PCDHGA4 (Protocadherin gamma-A4) in Homo sapiens

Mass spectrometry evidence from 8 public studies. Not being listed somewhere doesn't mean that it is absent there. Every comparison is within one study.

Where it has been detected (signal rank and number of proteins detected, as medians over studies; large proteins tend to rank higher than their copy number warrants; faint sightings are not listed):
melanoma	no. 1600 of 7300 (1 study)
coronary artery smooth muscle cells	no. 2200 of 3400 (1 study)
IMR-90 cells	no. 4800 of 8100 (1 study)

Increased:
co-culture with neural progenitor cells vs spheroids alone, in human MCF-7 breast cancer cells FACS-sorted from 3D spheroids: 1.6x (n=4)
aging vs control, in human WI-38 fibroblast cells: 2.8x

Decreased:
vaccinia virus infection (18 h) vs mock, in human HFFF-TERT fibroblasts, cell-surface glycoprotein enrichment: 3.2x (n=2)
replicative senescent vs proliferative, both ATP-supplemented, in NP-40-insoluble fraction of human IMR90 lung fibroblasts: 1.5x (n=4)
replicative senescence vs proliferative, both treated with 8 uM Bortezomib for 4 h, in human IMR90 lung fibroblasts: 1.9x (n=4)
10 µM TBBPA vs DMSO (8 days), in in vitro differentiated human SGBS adipocytes: quantified only in DMSO 8 days (n=4)

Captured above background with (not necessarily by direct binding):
TYK2-TurboID vs TurboID-GFP-NES, both with IFN-α2 for 20 min, in streptavidin pull-downs of biotinylated proteins from human MRC-5/hTERT lung fibroblasts expressing TurboID fusions: quantified only in TYK2 20 min (n=3)